**Pseudomonas aeruginosa cycB – Cytochrome c5**

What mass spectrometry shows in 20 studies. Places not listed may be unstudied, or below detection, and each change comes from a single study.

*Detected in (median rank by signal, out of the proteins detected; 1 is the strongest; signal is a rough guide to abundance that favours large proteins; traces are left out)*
  intracellular in epithelial cells (Pseudomonas aeruginosa with Homo sapiens): rank 510 of 4200 (1 study)
  cultured cells: rank 470 of 2700 (12 studies, middle half 290 to 570)
  cultured cells (Pseudomonas aeruginosa with Pseudomonas phage phiKZ): rank 620 of 3000 (2 studies, 170 to 1100)
  pellicle biofilm: rank 940 of 1800 (1 study)
  cultured cells (Pseudomonas aeruginosa with Pseudomonas phage WCHPA-P1): rank 1800 of 3400 (1 study)

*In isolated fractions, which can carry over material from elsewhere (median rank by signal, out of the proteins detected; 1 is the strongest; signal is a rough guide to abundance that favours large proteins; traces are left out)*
  cultured cells, extracellular vesicles: rank 80 of 1800 (1 study)
  cultured cells, culture medium: rank 130 of 590 (1 study)
  cultured cells, soluble fraction: rank 310 of 2200 (1 study)

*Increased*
  Pseudomonas aeruginosa PAO1 cells; 10 µM D3 vs DMSO: 1.7-fold (n=4)

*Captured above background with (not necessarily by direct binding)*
  probe-labelled, biotin-enriched proteins from Pseudomonas aeruginosa PAO1 cells; heme probe IW02 vs DMSO: 4.1-fold (n=4)
  pull-downs from Pseudomonas aeruginosa PAO1 lysate with immobilized DXPS-ABP 1 adducts; DXPS-ABP 1 adduct pull-down vs biotin control: 3.2-fold (n=3, technical repeats)